## At1g77520, At1g77520, Arabidopsis thaliana [AT1G77520]

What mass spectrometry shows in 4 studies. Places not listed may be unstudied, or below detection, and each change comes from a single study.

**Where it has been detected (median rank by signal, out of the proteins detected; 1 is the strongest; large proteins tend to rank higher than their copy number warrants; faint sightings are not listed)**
  root | rank 2500 of 7600 (3 studies, 1700 to 3100)

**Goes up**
  nitrogen starvation vs control with nitrogen [Arabidopsis thaliana Col-0 plants]: 27× (n=4)
  nitrogen starvation vs control with nitrogen, in atg7 knockout [Arabidopsis thaliana plants]: 16× (n=4)
  nitrogen starvation vs control with nitrogen, in atg8 nine-gene mutant [Arabidopsis thaliana plants]: 190× (n=4)

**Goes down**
  10 mM KNO3 vs 1 mM KNO3, in Col-0 wild type [roots of 11-day-old Arabidopsis thaliana seedlings]: 2.2× (n=4)
  proUBQ10::sfGFP-MfnG (OMY-producing) vs wild type [roots of 14-day-old Arabidopsis thaliana seedlings grown on MS Gelzan plates]: 3.2× (n=3)